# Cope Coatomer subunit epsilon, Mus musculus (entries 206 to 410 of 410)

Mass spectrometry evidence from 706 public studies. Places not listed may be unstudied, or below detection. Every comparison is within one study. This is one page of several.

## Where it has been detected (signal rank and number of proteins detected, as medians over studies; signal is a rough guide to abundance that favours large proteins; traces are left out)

splenic CD4+ T cells  rank 940 of 1700 (1 study)
dentate gyrus granule cell layer  rank 1400 of 3700 (1 study)
testis  rank 1600 of 5100 (8 studies, middle half 1300 to 1900)
GT1-7 cells  rank 1400 of 3700 (1 study)
brown adipose tissue  rank 1500 of 4500 (10 studies, middle half 1400 to 1600)
lung neutrophils  rank 1500 of 4000 (2 studies, 570 to 2400)
late 1-cell embryo  rank 1700 of 5200 (2 studies, 1400 to 2000)
cultured hippocampal neurons  rank 1500 of 4400 (1 study)
monocytic MDSCs  rank 1000 of 1900 (1 study)
BMA3.1A7 cells  rank 1700 of 5500 (1 study)
kidney abscess (Mus musculus with Staphylococcus aureus)  rank 1100 of 2100 (1 study)
embryonic stem cells  rank 1600 of 5000 (25 studies, middle half 1400 to 2000)
mIMCD-3 cells  rank 1700 of 5100 (2 studies, 1000 to 2400)
blastocyst  rank 1600 of 4300 (4 studies, 800 to 3000)
hippocampal neurons  rank 2100 of 7300 (2 studies, 840 to 3300)
neocortex  rank 1700 of 5100 (1 study)
peritoneal exudate cells  rank 1700 of 4700 (1 study)
neural stem cells  rank 1500 of 4000 (3 studies, 850 to 1800)
naive CD4+ T cells  rank 1400 of 3500 (4 studies, 920 to 2400)
Pfa1 embryonic fibroblasts  rank 1300 of 2800 (1 study)
activated CD4+ T cells  rank 1700 of 4600 (2 studies, 1600 to 1700)
heart  rank 1600 of 4500 (21 studies, middle half 1400 to 2000)
forearm bone  rank 2000 of 6400 (1 study)
subcutaneous adipose tissue  rank 1900 of 6200 (2 studies)
right atrium  rank 1800 of 5500 (1 study)
peritoneal mast cells  rank 1700 of 4700 (1 study)
left atrium  rank 1800 of 5500 (1 study)
retina  rank 1700 of 4500 (10 studies, middle half 1500 to 1900)
cortico-hippocampal neurons  rank 1500 of 3800 (1 study)
mammary tumor cells  rank 1300 of 2800 (2 studies, 720 to 1900)
cerebellum  rank 1900 of 5700 (6 studies, 1500 to 2300)
gastric epithelial cells  rank 1700 of 4400 (1 study)
spinal cord stem cell cultures  rank 1800 of 4900 (1 study)
RAW264.7 cells (Mus musculus with Streptococcus suis)  rank 1300 of 2800 (1 study)
cerebrospinal fluid  rank 1400 of 2800 (1 study)
tendon  rank 1200 of 2300 (1 study)
spleen B cells  rank 2000 of 5900 (2 studies, 1200 to 2800)
calvaria  rank 1800 of 4600 (1 study)
kidney cortex  rank 1100 of 1700 (1 study)
dentate gyrus  rank 1800 of 4700 (1 study)
nucleus accumbens  rank 1900 of 5400 (1 study)
nucleus pulposus  rank 1700 of 4300 (1 study)
Th17 cells  rank 1800 of 4600 (2 studies, 970 to 2600)
kidney tubules  rank 2100 of 6100 (2 studies, 1800 to 2300)
quadriceps muscle  rank 1700 of 4200 (2 studies, 940 to 2500)
B cells  rank 2100 of 6000 (3 studies, 1500 to 2700)
femur  rank 2100 of 6200 (1 study)
lens fiber cells  rank 1300 of 2300 (1 study)
MPC3 cells  rank 1400 of 2500 (1 study)
skeletal muscle  rank 1700 of 3800 (9 studies, middle half 1600 to 1800)
sperm  rank 1900 of 4600 (2 studies, 1500 to 2300)
colon epithelium (Mus musculus with Citrobacter rodentium)  rank 2200 of 6300 (1 study)
adipose tissue  rank 2200 of 6500 (1 study)
olfactory bulb  rank 1500 of 2800 (1 study)
abscess interface (Mus musculus with Staphylococcus aureus)  rank 1300 of 2200 (1 study)
pluripotent stem cells  rank 2400 of 7000 (1 study)
hippocampus  rank 2000 of 5100 (24 studies, middle half 1800 to 2600)
lymph node T cells  rank 2400 of 7000 (1 study)
pelvis  rank 2200 of 6100 (1 study)
frontal cortex  rank 1900 of 4200 (1 study)
microglia  rank 2100 of 5600 (10 studies, middle half 1800 to 2400)
J774A.1 cells  rank 2200 of 5900 (1 study)
cerebral microvessels  rank 1400 of 2300 (1 study)
T cells  rank 2300 of 6100 (3 studies, 1800 to 2700)
blood plasma  rank 1400 of 2400 (1 study)
pancreatic ductal adenocarcinoma xenograft (Homo sapiens with Mus musculus)  rank 1500 of 2800 (1 study)
astrocytes  rank 2400 of 6800 (2 studies, 2200 to 2600)
CT26 cells  rank 1400 of 2100 (1 study)
hypothalamus  rank 2300 of 6200 (6 studies, 1600 to 3000)
lung tumor-derived cells  rank 1300 of 2000 (1 study)
mixed forebrain culture  rank 1700 of 3300 (1 study)
leukemia stem cells  rank 2300 of 6100 (2 studies, 2000 to 2700)
heart left ventricle  rank 2000 of 4200 (3 studies, 1200 to 2900)
cortex  rank 2300 of 5400 (2 studies, 2000 to 2600)
brain  rank 2300 of 5800 (34 studies, middle half 1700 to 2800)
cerebral cortex  rank 2300 of 5600 (12 studies, middle half 1900 to 2700)
Th2 cells  rank 2600 of 7200 (2 studies, 2600 to 2700)
muscle satellite cells  rank 1600 of 2700 (1 study)
ML-1 cells  rank 2700 of 7000 (1 study)
muscle  rank 2000 of 3500 (2 studies, 1900 to 2100)
diaphragm  rank 2700 of 6100 (1 study)
naive CD8+ T cells  rank 2400 of 4700 (2 studies, 2100 to 2600)
right ventricle  rank 2400 of 4900 (3 studies, 2100 to 2700)
corpus callosum  rank 2500 of 5100 (2 studies, 1600 to 3300)
hepatocytes  rank 2200 of 3900 (5 studies, 660 to 2800)
E0771 cells  rank 2700 of 6000 (1 study)
thalamus  rank 3300 of 8800 (1 study)
blood basophils  rank 2200 of 3700 (1 study)
left ventricle  rank 2600 of 4800 (5 studies, 1200 to 2800)
cancer-associated fibroblasts  rank 2700 of 5500 (1 study)
primary hepatocytes  rank 2600 of 4900 (2 studies, 2200 to 3100)
synovial fluid cells  rank 2100 of 3100 (1 study)
soleus muscle  rank 2600 of 4800 (3 studies, 1900 to 2900)
cardiomyocytes  rank 2900 of 5800 (2 studies, 2600 to 3300)
gastrocnemius muscle  rank 2500 of 4100 (3 studies, 1800 to 2900)
prefrontal cortex  rank 3000 of 6200 (3 studies, 2500 to 3300)
striatum  rank 3000 of 5400 (6 studies, 1200 to 5000)
CGR8 cells  rank 3200 of 6000 (1 study)

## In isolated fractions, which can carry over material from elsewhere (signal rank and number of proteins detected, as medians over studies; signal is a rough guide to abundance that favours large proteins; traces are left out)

pancreas, peptide fraction (molecular weight cut-off filtrate)  rank 81 of 510 (1 study)
gonadal white adipocytes, culture medium  rank 490 of 6900 (1 study)
J774 macrophages, light membranes  rank 340 of 3100 (1 study)
COPI vesicles  rank 170 of 560 (1 study)
kidney, nuclear extract  rank 620 of 7200 (1 study)
macrophages, ribosomes  rank 280 of 1400 (1 study)
liver, nuclear extract  rank 660 of 6500 (1 study)
bone marrow neutrophils, neutrophil extracellular traps  rank 580 of 4600 (1 study)
lung, nuclear extract  rank 820 of 7400 (1 study)
liver, extracellular vesicles  rank 370 of 1400 (1 study)
cancer-associated fibroblasts, culture medium  rank 590 of 3400 (1 study)
bone marrow, cytoplasm  rank 870 of 7300 (1 study)
embryonic fibroblasts, membranes  rank 630 of 3700 (1 study)
bone marrow neutrophils, neutrophil extracellular traps (Mus musculus with SFTS virus)  rank 680 of 4200 (1 study)
neocortex, 80S ribosomes  rank 490 of 2200 (1 study)
Engelbreth-Holm-Swarm sarcoma, extracellular matrix  rank 470 of 1600 (1 study)
pancreas, soluble fraction  rank 750 of 4000 (1 study)
brain, nucleus  rank 670 of 3100 (1 study)
pancreatic cancer cells, culture medium  rank 650 of 2800 (1 study)
cortical cultures, culture medium (Mus musculus with Human alphaherpesvirus 1)  rank 630 of 2600 (1 study)
cortical cultures, culture medium  rank 620 of 2500 (1 study)
embryonic fibroblasts, cytoplasm  rank 560 of 2000 (1 study)
astrocytes, culture medium  rank 750 of 3400 (1 study)
cortical neuron soma, soma  rank 990 of 5800 (1 study)
brain, pericentric heterochromatin  rank 700 of 2800 (1 study)
C2C12 cells, cytoplasm  rank 1100 of 6900 (1 study)
primary myoblasts, cytoplasm  rank 860 of 3800 (1 study)
embryonic stem cells, nucleus  rank 1000 of 5400 (2 studies, 750 to 1300)
bone marrow, membranes  rank 1300 of 8500 (1 study)
liver, cytoplasm  rank 1200 of 6600 (1 study)
brain microvessels, microvascular fragments  rank 1500 of 9100 (1 study)
heart, membranes  rank 1200 of 4900 (1 study)
GT1-7 cells, mitochondria  rank 1000 of 3400 (1 study)
MH-S cells, extracellular vesicles  rank 1100 of 4300 (1 study)
brain endothelial cells, extracellular vesicles  rank 1300 of 4900 (1 study)
hippocampus, cytosol  rank 1900 of 7800 (1 study)
cerebral cortex, cytosol  rank 2000 of 8200 (1 study)

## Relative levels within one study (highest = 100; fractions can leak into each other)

left atrium 100, right atrium 96, right ventricle 48, left ventricle 41
liver 100, kidney 73, brain 44
thymus 100, spleen 82, lung 49, kidney 36
BV-2 cells 100, cultured microglia 36, microglia 31
liver 100, kidney 78, brain 57
large intestine 100, liver 88, small intestine 78, stomach 67, down to skeletal muscle 24
paw skin 100, dorsal root ganglion 96, sciatic nerve 56, dorsal spinal cord 47
fractions of neural stem cells: cytosol 100, whole 62, nucleus 14
fractions of 4T1 cells: large extracellular vesicles 100, 2800 g pellet 88, small extracellular vesicles 48, blebbisomes 32, down to motile vesicles 24

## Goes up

trametinib plus nintedanib (3 days) vs untreated [secreted proteins in concentrated culture supernatant of mouse 9091 pancreatic cancer cells]: 2.3× (n=3)
trametinib plus nintedanib (7 days) vs untreated [secreted proteins in concentrated culture supernatant of mouse 9091 pancreatic cancer cells]: 2.3× (n=3)
high-fat diet vs regular chow diet, 6 months [aorta of Ldlr-deficient mice]: 2.8× (n=4)
Tmed10 knockout vs non-targeting control sgRNA [anti-CD3-activated CD8 T cells from spleens of OT-I/Cas9 mice, expanded in culture]: 1.5× (n=6)
heterozygous Chchd10 mutant knock-in vs wild type [heart tissue of mice]: 1.3× (n=4)
high-fat diet-induced obesity vs chow-fed control [inguinal white adipose tissue of adult male C57BL/6J mice]: 2.1× (n=5)
DEN-induced tumor vs saline-treated liver [mitochondria isolated from liver of adult C3H/HeJ mice]: 4.2× (n=8)
DEN-induced tumor vs nontumor tissue of DEN-treated mice [mitochondria isolated from liver of adult C3H/HeJ mice]: 3.9× (n=9)
high-fat diet vs regular chow diet, 6 months [liver of Ldlr-deficient mice]: 1.7× (n=6)
IgE, IL-4 and IL-33 vs untreated [cultured primary mouse mast cells]: 1.8× (n=4)
postnatal day 5 vs day 2 [oocytes isolated from mouse ovaries]: 1.5× (n=6)
Pkp2 conditional knockout vs control [right ventricle of mice]: 1.4× (n=5)

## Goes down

low-quality vs standard-quality feeder layer, medium at 16 h [conditioned medium of lethally irradiated mouse 3T3-J2 fibroblast feeder cells]: 2.2× (n=3)
blastocyst vs full-grown oocyte [blastocysts from C57BL/6J female x PWK/PhJ male mice, cultured in vitro from 8-cell embryos vs full-grown oocytes of C57BL/6J female mice]: 1.7× (n=2)
4 weeks vs 1 week of age [brain of C57BL/6J mice]: 1.7× (n=9)
wild-type C. rodentium-attached cells (6 dpi) vs uninfected [EpCAM+ colonic epithelial cells sorted from distal colon of C57BL/6 mice]: 1.3× (n=3)
CYLD-deficient vs wild-type, day 3 of reprogramming [mouse embryonic fibroblasts and early iPSC colonies during reprogramming with Yamanaka factors]: 1.5× (n=3)
CYLD-deficient vs wild-type, day 4 of reprogramming [mouse embryonic fibroblasts and early iPSC colonies during reprogramming with Yamanaka factors]: 1.7× (n=3)
epiblast-like stem cells (72 h) vs 2iL ground state [mouse E14Tg2a embryonic stem cells]: 2.1× (n=3)
2iL to serum/LIF for 3 days vs 2iL [mouse E14Tg2a embryonic stem cells]: 1.6× (n=3)
LPS (6 h) vs untreated, in MARCKS knockout cells [immortalized mouse macrophages with CRISPR MARCKS knockout]: 2× (n=3)
LPS (24 h) vs untreated, in MARCKS knockout cells [immortalized mouse macrophages with CRISPR MARCKS knockout]: 2× (n=3)
day 21 vs day 7 of osteogenic differentiation [matrix vesicles isolated from extracellular matrix of MC3T3-E1 mouse osteoblast cultures]: 1.5× (n=3)
osmotic stress (sucrose 450 mosm/L, 24 h) vs control medium, both mock transfected [mouse embryonic fibroblast (MEF) cells]: 2.1× (n=5)
osmotic stress (sucrose 450 mosm/L, 24 h) vs control medium, both Bpgm knockdown [mouse embryonic fibroblast (MEF) cells]: 1.6× (n=5)
valinomycin with oleic acid vs valinomycin alone [mouse NIH-3T3 fibroblasts]: 1.6× (n=3)
old vs young [back skin of mice]: 1.3× (n=4)
fluvastatin pre-treatment vs none, both LPS + IL-4 in normal medium [splenic B cells from adult C57BL/6J mice]: 1.6× (n=4)

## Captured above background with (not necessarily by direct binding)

CD3ζ-OST pull-down vs untagged control, unstimulated [Strep-Tactin pull-downs from short-term expanded OT-I CD8+ T cells of mice]: quantified only in CD3z bait unstimulated (n=3)
Myc-BirA*-TRIM67 deltaRING pull-down vs Myc-BirA* alone [streptavidin pull-downs of biotinylated proteins from cultured mouse embryonic cortical neurons]: 2× (n=2)
RACK2 pull-down vs beads without RACK2 [pull-downs with avidin beads from mouse liver lysate]: 5.9× (n=2)
RACK2 pull-down vs beads without RACK2, both with 10 uM KIKIC peptide [pull-downs with avidin beads from mouse liver lysate]: 3.5× (n=2)
R3 peptide pull-down vs A3 control peptide pull-down [pull-downs with biotinylated peptides from sciatic nerve axoplasm of mice]: quantified only in R3 peptide (n=3)

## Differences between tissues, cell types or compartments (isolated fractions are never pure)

MoVes vs small EVs [extracellular vesicles from mouse 4T1 breast cancer cells]: 1.8× lower (n=3)
MoVes vs large EVs [extracellular vesicles from mouse 4T1 breast cancer cells]: 4.7× lower (n=3)
isolated brain endothelial cells vs full brain tissue [Mus musculus]: 2.1× higher (n=4)
secretory progenitors and deep crypt secretory cells vs stem cells [Mus musculus]: 1.9× higher (n=3)
GFP-positive interneurons vs GFP-negative cells, both sham [Mus musculus]: 1.9× higher (n=6)
dorsal spinal cord vs dorsal root ganglia [Mus musculus]: 2× lower (n=6)
kidney vs brain [Mus musculus]: 1.6× higher (n=2)
kidney vs brain [Mus musculus]: 1.4× higher (n=2)
kidney vs liver, ZT7 [Mus musculus nuclear extract]: 1.6× lower (n=3)
left atrium vs left ventricle [heart tissue of mice]: 2.3× higher (n=3)
liver vs brain [Mus musculus]: 2.3× higher (n=2)
liver vs brain [Mus musculus]: 1.7× higher (n=2)
lung vs liver, ZT7 [Mus musculus nuclear extract]: 2.1× lower (n=3)
lung vs liver, ZT10 [Mus musculus nuclear extract]: 2.1× lower (n=3)
nucleus vs whole cell input [mouse neural stem cells]: 4.2× lower (n=4)
nucleus vs cytosol [mouse neural stem cells]: 6.9× lower (n=4)
right atrium vs right ventricle [heart tissue of mice]: 2× higher (n=3)
TIS vs parental cell lysate [Mus musculus T-cell blasts]: 7.3× lower (n=3)
TIS vs parental cell lysate [Mus musculus T-cell blasts]: 98× lower (n=3)

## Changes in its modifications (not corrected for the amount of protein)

S10 phosphorylation (O89079): HBSS starvation (1 h) vs fed DMEM, in ULK1-re-expressing cells [ULK1/ULK2 double knockout mouse embryonic fibroblasts]: 1.7× higher (n=5)
S10 phosphorylation (O89079): human ULK1 re-expression vs vector control, both starved in HBSS [ULK1/ULK2 double knockout mouse embryonic fibroblasts]: 5.7× higher (n=5)
S13 phosphorylation (O89079): chronic insulin vs untreated, both insulin-stimulated [mouse 3T3-L1 adipocytes differentiated in culture]: 1.5× higher (n=4)
S13 phosphorylation (O89079): human ULK1 re-expression vs vector control, both starved in HBSS [ULK1/ULK2 double knockout mouse embryonic fibroblasts]: 2× higher (n=5)
S13 phosphorylation (O89079): pilocarpine-induced status epilepticus vs mock treatment, both 4 h after, diazepam given to both [hippocampus of adult male C57BL/6N mice]: 1.5× higher (n=4)
S13 phosphorylation (O89079): pilocarpine-induced status epilepticus vs mock treatment, both 24 h after, diazepam given to both [hippocampus of adult male C57BL/6N mice]: 1.4× higher (n=4)
S13 phosphorylation (O89079): 32 °C vs 37 °C, both in 350 mOsm/l medium [quiescent primary lung fibroblasts from mice, grown to confluence in culture]: 1.3× higher (n=2)
S13 phosphorylation (O89079): Fgfr2 lacking exon 18 fused to Bicc1 vs full-length Fgfr2 fused to Bicc1 [mouse NMuMG mammary epithelial cells stably expressing the indicated construct]: 2.3× higher (n=3)
Y202 phosphotyrosine (O89079): Fgfr2 lacking exon 18 vs full-length Fgfr2 [mouse NMuMG mammary epithelial cells stably expressing the indicated construct]: 2.6× higher (n=3)